# RPS10B Small ribosomal subunit protein eS10y, Arabidopsis thaliana [Q9FFS8]

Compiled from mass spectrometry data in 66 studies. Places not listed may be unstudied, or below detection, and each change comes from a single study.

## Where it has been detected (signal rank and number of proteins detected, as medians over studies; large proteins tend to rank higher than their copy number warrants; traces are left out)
  embryo — #120 of 1900 (1 study)
  mature pollen — #250 of 3700 (1 study)
  leaf trichomes — #160 of 940 (1 study)
  seed — #530 of 7800 (1 study)
  whole plant — #500 of 4600 (5 studies, 120 to 730)
  shoot — #550 of 4400 (5 studies, 400 to 1700)
  rosette — #480 of 3100 (4 studies, 380 to 700)
  root — #840 of 5700 (6 studies, 300 to 1900)
  cell suspension culture — #790 of 4800 (1 study)
  cultured cells — #700 of 3500 (3 studies, 390 to 1700)
  seedling — #830 of 3800 (19 studies, middle half 660 to 1100)
  dry seed — #730 of 2800 (1 study)
  leaf — #710 of 2600 (13 studies, middle half 480 to 1500)
  seedling (Arabidopsis thaliana with Actinacidiphila bryophytorum) — #760 of 2400 (1 study)
  seedling (Arabidopsis thaliana with Actinacidiphila cocklensis) — #790 of 2400 (1 study)
  leaf epidermis (Arabidopsis thaliana with Fusarium graminearum) — #1400 of 3600 (1 study)
  leaf epidermis — #1600 of 3700 (1 study)

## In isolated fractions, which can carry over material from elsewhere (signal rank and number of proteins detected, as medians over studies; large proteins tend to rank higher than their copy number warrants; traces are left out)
  cell suspension culture, soluble fraction — #110 of 6000 (1 study)
  seed, polysomes — #180 of 5300 (1 study)
  seed, monosomes — #220 of 6300 (1 study)
  inflorescence, nuclei-enriched extract — #200 of 3200 (1 study)
  cultured cells, clathrin-coated vesicles — #410 of 3400 (1 study)
  leaf, membranes — #660 of 2600 (1 study)
  root, plasma membrane — #1000 of 4800 (1 study)

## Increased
  48 h vs 26 h after imbibition — seeds of Arabidopsis thaliana Col-0 — 3.5-fold (n=3)
  72 h white light vs 0 h (etiolated) — whole seedlings of Arabidopsis thaliana Col-0 grown 3 days in the dark — 1.7-fold (n=3)
  96 h white light vs 0 h (etiolated) — whole seedlings of Arabidopsis thaliana Col-0 grown 3 days in the dark — 1.6-fold (n=3)
  150 mM NaCl for 2 days vs untreated, in Col-0 — seedlings of Arabidopsis thaliana Col-0 — 2-fold (n=3)
  lincomycin vs untreated, in gun1-102 mutant — 6-day-old Arabidopsis thaliana gun1-102 mutant seedlings — 1.6-fold (n=3)

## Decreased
  Cvi-0 vs Col-0, imbibed seeds, monosomal fraction — seeds of Arabidopsis thaliana accession Cvi-0 vs seeds of Arabidopsis thaliana accession Col-0 — 9.8-fold (n=3)
  Cvi-0 vs Col-0, imbibed seeds, polysomal fraction — seeds of Arabidopsis thaliana accession Cvi-0 vs seeds of Arabidopsis thaliana accession Col-0 — 4-fold (n=3)
  bpg2 mutant with heterozygous uS10c deletion vs wild type — 3-day-old Arabidopsis thaliana seedlings — 1.5-fold (n=3)

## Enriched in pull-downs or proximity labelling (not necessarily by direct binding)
  UV crosslinked vs non-crosslinked oligo(dT) capture — oligo(dT) RNA interactome capture pull-downs from leaves of mature Arabidopsis thaliana Col-0 plants — quantified only in UV crosslinked (n=4)
  3HA-FBW2 pull-down in ago1-27 mutant vs Col-0 control — anti-HA immunoprecipitates from Arabidopsis thaliana seedlings — 5.2-fold (n=4)
  RPL18 pull-down vs Col-0 control — immunoprecipitates from total extracts of Arabidopsis thaliana seedlings — quantified only in RPL18 IP (n=2)
  RPL18 pull-down vs Col-0 control — immunoprecipitates from mitochondria-enriched fractions of Arabidopsis thaliana seedlings — quantified only in RPL18 IP (n=2)

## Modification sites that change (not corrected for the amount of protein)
  K97 ubiquitination (K-ε-GG) (Q9FFS8): dexamethasone (10 µM, 6 h, VND7 induction) vs mock, in VND7-VP16-GR line — 10-day-old Arabidopsis thaliana seedlings — 1.9-fold higher (n=4)